PF3D7_0301400 (Uncharacterized protein), Plasmodium falciparum

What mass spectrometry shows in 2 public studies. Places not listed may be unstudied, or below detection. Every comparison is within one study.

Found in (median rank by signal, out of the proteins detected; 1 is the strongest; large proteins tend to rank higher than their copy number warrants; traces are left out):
• asexual blood stage (Plasmodium falciparum with Homo sapiens); no. 2400 of 5900 (1 study)
• gametocytes; no. 2600 of 4300 (1 study)

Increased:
• Plasmodium falciparum gametocytes in cultured human red blood cells | GD1 knockout vs wild type, day 5 | 1.6× (n=5)

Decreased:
• Plasmodium falciparum IGP2 gametocytes in cultured human red blood cells | DPL deletion vs wild type, day 6 | 1.7× (n=4)
• Plasmodium falciparum IGP2 gametocytes in cultured human red blood cells | DPL deletion vs wild type, day 9 | 1.6× (n=4)